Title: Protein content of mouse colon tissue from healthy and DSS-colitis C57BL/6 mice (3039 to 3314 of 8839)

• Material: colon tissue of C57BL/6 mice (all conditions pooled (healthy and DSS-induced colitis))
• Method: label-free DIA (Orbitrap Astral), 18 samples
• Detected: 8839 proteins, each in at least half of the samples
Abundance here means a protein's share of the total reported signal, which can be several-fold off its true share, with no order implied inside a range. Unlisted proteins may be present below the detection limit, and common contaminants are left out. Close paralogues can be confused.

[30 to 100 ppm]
gene name	description
Abcd1	ATP-binding cassette sub-family D member 1
Abcf2	ATP-binding cassette sub-family F member 2
Abhd11	sn-1-specific diacylglycerol lipase ABHD11
Abhd12	Lysophosphatidylserine lipase ABHD12
Abhd17a	Alpha/beta hydrolase domain-containing protein 17A
Acap2	Arf-GAP with coiled-coil, ANK repeat and PH domain-containing protein 2
Acp2	Lysosomal acid phosphatase
Actn2	Alpha-actinin-2
Acy3	N-acyl-aromatic-L-amino acid amidohydrolase (carboxylate-forming)
Aebp1	Adipocyte enhancer-binding protein 1
Agpat3	1-acyl-sn-glycerol-3-phosphate acyltransferase gamma
Agpat4	1-acyl-sn-glycerol-3-phosphate acyltransferase delta
Aldh4a1	Delta-1-pyrroline-5-carboxylate dehydrogenase, mitochondrial
Alg8	Dolichyl pyrophosphate Glc1Man9GlcNAc2 alpha-1,3-glucosyltransferase
Ankrd13a	Ankyrin repeat domain-containing protein 13A
Ap3s1	AP-3 complex subunit sigma-1
Aqr	RNA helicase aquarius
Arglu1	Arginine and glutamate-rich protein 1
Arhgef7	Rho guanine nucleotide exchange factor 7
Arl2	ADP-ribosylation factor-like protein 2
Aspscr1	Tether containing UBX domain for GLUT4
Atl1	Atlastin-1
Atl2	Atlastin-2
Baz1b	Tyrosine-protein kinase BAZ1B
Birc6	Dual E2 ubiquitin-conjugating enzyme/E3 ubiquitin-protein ligase BIRC6
Bola1	BolA-like protein 1
Bud23	18S rRNA (guanine-N(7))-methyltransferase
C1qb	Complement C1q subcomponent subunit B
Capn9	Calpain-9
Ccdc93	Coiled-coil domain-containing protein 93
Cd34	Hematopoietic progenitor cell antigen CD34
Cd44	CD44 antigen
Cdk5	Cyclin-dependent kinase 5
Cds1	Phosphatidate cytidylyltransferase 1
Cdv3	Protein CDV3
Chmp1b2	Charged multivesicular body protein 1B2
Chmp2b	Charged multivesicular body protein 2b
Cirbp	Cold-inducible RNA-binding protein
Clip1	CAP-Gly domain-containing linker protein 1
Clip2	CAP-Gly domain-containing linker protein 2
Clns1a	Methylosome subunit pICln
Cnot10	CCR4-NOT transcription complex subunit 10
Cog1	Conserved oligomeric Golgi complex subunit 1
Cog5	Conserved oligomeric Golgi complex subunit 5
Commd3	COMM domain-containing protein 3
Cpsf2	Cleavage and polyadenylation specificity factor subunit 2
Cst3	Cystatin-C
Cstf3	Cleavage stimulation factor subunit 3
Cul3	Cullin-3
Cyb5r1	NADH-cytochrome b5 reductase 1
Cyria	CYFIP-related Rac1 interactor A
Dapk3	Death-associated protein kinase 3
Dcaf13	DDB1- and CUL4-associated factor 13
Dcaf8	DDB1- and CUL4-associated factor 8
Dctn6	Dynactin subunit 6
Dhodh	Dihydroorotate dehydrogenase (quinone), mitochondrial
Dis3l2	DIS3-like exonuclease 2
Dmpk	Myotonin-protein kinase
Dnajb6	DnaJ homolog subfamily B member 6
Dnajc7	DnaJ homolog subfamily C member 7
Dr1	Protein Dr1
Drg1	Developmentally-regulated GTP-binding protein 1
Dst	Dystonin
Dtna	Dystrobrevin alpha
Dtymk	Thymidylate kinase
Ecsit	Evolutionarily conserved signaling intermediate in Toll pathway, mitochondrial
Eef2k	Eukaryotic elongation factor 2 kinase
Ei24	Etoposide-induced protein 2.4
Eif2b1	Translation initiation factor eIF2B subunit alpha
Eif2b2	Translation initiation factor eIF2B subunit beta
Eif4e3	Eukaryotic translation initiation factor 4E type 3
Enpep	Glutamyl aminopeptidase
Erbin	Erbin
Ergic3	Endoplasmic reticulum-Golgi intermediate compartment protein 3
Esrp2	Epithelial splicing regulatory protein 2
Ess2	Splicing factor ESS-2 homolog
Exoc3	Exocyst complex component 3
Exoc8	Exocyst complex component 8
Exosc1	Exosome complex component CSL4
Exosc10	Exosome complex component 10
Fam98a	Protein FAM98A
Fcho2	F-BAR domain only protein 2
Fkbp8	Peptidyl-prolyl cis-trans isomerase FKBP8
Flad1	FAD synthase
Galns	N-acetylgalactosamine-6-sulfatase
Galnt5	Polypeptide N-acetylgalactosaminyltransferase 5
Gcsh	Glycine cleavage system H protein, mitochondrial
Gfer	FAD-linked sulfhydryl oxidase ALR
Gga2	ADP-ribosylation factor-binding protein GGA2
Gigyf2	GRB10-interacting GYF protein 2
Gla	Alpha-galactosidase A
Gna14	Guanine nucleotide-binding protein subunit alpha-14
Gng5	Guanine nucleotide-binding protein G(I)/G(S)/G(O) subunit gamma-5
Golph3	Golgi phosphoprotein 3
Golt1b	Vesicle transport protein GOT1B
Gphn	Gephyrin
Gpt	Alanine aminotransferase 1
Gtf2i	General transcription factor II-I
H2-DMa	Class II histocompatibility antigen, M alpha chain
H2-Q8	H-2 class I histocompatibility antigen, Q8 alpha chain
Hcfc2	Host cell factor 2
Hopx	Homeodomain-only protein
Hsdl2	Hydroxysteroid dehydrogenase-like protein 2
Htatsf1	17S U2 SnRNP complex component HTATSF1
Ifit3	Interferon-induced protein with tetratricopeptide repeats 3
Ik	Protein Red
Ints11	Integrator complex subunit 11
Ipo9	Importin-9
Irag1	Inositol 1,4,5-triphosphate receptor associated 1
Islr	Immunoglobulin superfamily containing leucine-rich repeat protein
Itgam	Integrin alpha-M
Itih3	Inter-alpha-trypsin inhibitor heavy chain H3
Jpt1	Jupiter microtubule associated homolog 1
Kctd9	BTB/POZ domain-containing protein KCTD9
Kdm1a	Lysine-specific histone demethylase 1A
Keap1	Kelch-like ECH-associated protein 1
Ktn1	Kinectin
Lancl2	LanC-like protein 2
Limk2	LIM domain kinase 2
Lsm14a	Protein LSM14 homolog A
Lyve1	Lymphatic vessel endothelial hyaluronic acid receptor 1
Macrod1	ADP-ribose glycohydrolase MACROD1
Marcksl1	MARCKS-related protein
Mbd2	Methyl-CpG-binding domain protein 2
Med13l	Mediator of RNA polymerase II transcription subunit 13-like
Micu1	Calcium uptake protein 1, mitochondrial
Minpp1	Multiple inositol polyphosphate phosphatase 1
Mrpl40	Large ribosomal subunit protein mL40
Mrps30	Large ribosomal subunit protein mL65
mt-Nd2	NADH-ubiquinone oxidoreductase chain 2
Mta3	Metastasis-associated protein MTA3
Mtm1	Myotubularin
Mtnd4	NADH-ubiquinone oxidoreductase chain 4
Mvk	Mevalonate kinase
Nat2	Arylamine N-acetyltransferase 2
Ndufaf7	Protein arginine methyltransferase NDUFAF7, mitochondrial
Nelfb	Negative elongation factor B
Nemf	Ribosome quality control complex subunit NEMF
Nenf	Neudesin
Nfs1	Cysteine desulfurase
Ngp	Neutrophilic granule protein
Nlrp6	NACHT, LRR and PYD domains-containing protein 6
Nop2	28S rRNA (cytosine-C(5))-methyltransferase
Nt5c2	Cytosolic purine 5'-nucleotidase
Nt5c3b	7-methylguanosine phosphate-specific 5'-nucleotidase
Nudcd2	NudC domain-containing protein 2
Nudt3	Diphosphoinositol polyphosphate phosphohydrolase 1
Nup160	Nuclear pore complex protein Nup160
Nup210	Nuclear pore membrane glycoprotein 210
Nup54	Nuclear pore complex protein Nup54
Nup62	Nuclear pore glycoprotein p62
Nxpe4	NXPE family member 4
Oasl2	2'-5'-oligoadenylate synthase-like protein 2
Ocln	Occludin
Ogfr	Opioid growth factor receptor
P01638	Ig kappa chain V-V region L6
P03987	Ig gamma-3 chain C region
Pak1ip1	p21-activated protein kinase-interacting protein 1
Parp12	Protein mono-ADP-ribosyltransferase PARP12
Pdk1	[Pyruvate dehydrogenase (acetyl-transferring)] kinase isozyme 1, mitochondrial
Pes1	Pescadillo homolog
Pex11g	Peroxisomal membrane protein 11C
Pex7	Peroxisomal targeting signal 2 receptor
Pgap1	GPI inositol-deacylase
Pggt1b	Geranylgeranyl transferase type-1 subunit beta
Pigt	GPI-anchor transamidase component PIGT
Pla2g15	Lysosomal phospholipase A and acyltransferase
Pld1	Phospholipase D1
Plekho2	Pleckstrin homology domain-containing family O member 2
Plpp1	Phospholipid phosphatase 1
Plpp2	Phospholipid phosphatase 2
Plpp3	Phospholipid phosphatase 3
Plscr1	Phospholipid scramblase 1
Pofut1	GDP-fucose protein O-fucosyltransferase 1
Poglut1	Protein O-glucosyltransferase 1
Poldip2	Polymerase delta-interacting protein 2
Polr2h	DNA-directed RNA polymerases I, II, and III subunit RPABC3
Pomt1	Protein O-mannosyl-transferase 1
Ppat	Amidophosphoribosyltransferase
Ppig	Peptidyl-prolyl cis-trans isomerase G
Ppip5k2	Inositol hexakisphosphate and diphosphoinositol-pentakisphosphate kinase 2
Ppp4r3a	Serine/threonine-protein phosphatase 4 regulatory subunit 3A
Ppwd1	Peptidylprolyl isomerase domain and WD repeat-containing protein 1
Praf2	PRA1 family protein 2
Prnp	Major prion protein
Prp4k	Serine/threonine-protein kinase PRP4 homolog
Prpf31	U4/U6 small nuclear ribonucleoprotein Prp31
Prpsap2	Phosphoribosyl pyrophosphate synthase-associated protein 2
Psmg2	Proteasome assembly chaperone 2
Ptpmt1	Phosphatidylglycerophosphatase and protein-tyrosine phosphatase 1
Ptpn1	Tyrosine-protein phosphatase non-receptor type 1
Pttg1ip	Pituitary tumor-transforming gene 1 protein-interacting protein
Pxn	Paxillin
Pyy	Peptide YY
Rbfa	Putative ribosome-binding factor A, mitochondrial
Rbm17	Splicing factor 45
Rbm22	Pre-mRNA-splicing factor RBM22
Rbm42	RNA-binding protein 42
Reg3b	Regenerating islet-derived protein 3-beta
Rhot2	Mitochondrial Rho GTPase 2
Riok3	Serine/threonine-protein kinase RIO3
Ripk1	Receptor-interacting serine/threonine-protein kinase 1
Rmdn1	Regulator of microtubule dynamics protein 1
Rnase4	Ribonuclease 4
Rnaset2a	Ribonuclease T2-A
Rp2	Protein XRP2
Rpa2	Replication protein A 32 kDa subunit
Rprd1b	Regulation of nuclear pre-mRNA domain-containing protein 1B
Rragc	Ras-related GTP-binding protein C
Rtn4ip1	NAD(P)H oxidoreductase RTN4IP1, mitochondrial
Sdk1	Protein sidekick-1
Sdr39u1	Epimerase family protein SDR39U1
Seh1l	Nucleoporin SEH1
Selenof	Selenoprotein F
Septin1	Septin-1
Serpinf2	Alpha-2-antiplasmin
Sf3b4	Splicing factor 3B subunit 4
Sirt2	NAD-dependent protein deacetylase sirtuin-2
Skic2	Superkiller complex protein 2
Slc25a25	Mitochondrial adenyl nucleotide antiporter SLC25A25
Slc29a1	Equilibrative nucleoside transporter 1
Slc35a3	UDP-N-acetylglucosamine transporter
Slc4a2	Anion exchange protein 2
Slc4a7	Sodium bicarbonate cotransporter 3
Slirp	SRA stem-loop-interacting RNA-binding protein, mitochondrial
Sltm	SAFB-like transcription modulator
Snap29	Synaptosomal-associated protein 29
Snf8	Vacuolar-sorting protein SNF8
Sp100	Nuclear autoantigen Sp-100
Sspn	Sarcospan
Ssu72	RNA polymerase II subunit A C-terminal domain phosphatase SSU72
Stat5b	Signal transducer and activator of transcription 5B
Stk38	Serine/threonine-protein kinase 38
Stom	Stomatin
Strbp	Spermatid perinuclear RNA-binding protein
Stx5	Syntaxin-5
Stxbp2	Syntaxin-binding protein 2
Supt5h	Transcription elongation factor SPT5
Supt6h	Transcription elongation factor SPT6
Sys1	Protein SYS1 homolog
Taco1	Translational activator of cytochrome c oxidase 1
Taok1	Serine/threonine-protein kinase TAO1
Tbc1d15	TBC1 domain family member 15
Tbcc	Tubulin-specific chaperone C
Tial1	Nucleolysin TIAR
Timm10	Mitochondrial import inner membrane translocase subunit Tim10
Tmem19	Transmembrane protein 19
Tmem205	Transmembrane protein 205
Tmem65	Transmembrane protein 65
Tmprss4	Transmembrane protease serine 4
Tomm22	Mitochondrial import receptor subunit TOM22 homolog
Tpmt	Thiopurine S-methyltransferase
Trappc5	Trafficking protein particle complex subunit 5
Trim16	Tripartite motif-containing protein 16
Trip10	Cdc42-interacting protein 4
Txlna	Alpha-taxilin
Txnrd2	Thioredoxin reductase 2, mitochondrial
Tyw1	S-adenosyl-L-methionine-dependent tRNA 4-demethylwyosine synthase TYW1
Uba5	Ubiquitin-like modifier-activating enzyme 5
Ube2e3	Ubiquitin-conjugating enzyme E2 E3
Ube2j1	Ubiquitin-conjugating enzyme E2 J1
Ubl4a	Ubiquitin-like protein 4A
Ufsp2	Ufm1-specific protease 2
Usp15	Ubiquitin carboxyl-terminal hydrolase 15
Usp19	Ubiquitin carboxyl-terminal hydrolase 19
Vma21	Vacuolar ATPase assembly integral membrane protein Vma21
Vps26b	Vacuolar protein sorting-associated protein 26B
Vps4a	Vacuolar protein sorting-associated protein 4A
Vps52	Vacuolar protein sorting-associated protein 52 homolog
Washc5	WASH complex subunit 5
Wdr48	WD repeat-containing protein 48
Wipf1	WAS/WASL-interacting protein family member 1
Wls	Protein wntless homolog
Yipf3	Protein YIPF3
Zc3hav1	Zinc finger CCCH-type antiviral protein 1
Zfpl1	Zinc finger protein-like 1